**PG 17:1_22:6**

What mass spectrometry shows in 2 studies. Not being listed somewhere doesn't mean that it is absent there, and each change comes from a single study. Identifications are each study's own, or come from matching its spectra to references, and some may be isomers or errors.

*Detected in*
• Angus cells (Canis lupus familiaris)	1 study
• liver (Mus musculus)	1 study
• liver tumor (Mus musculus)	1 study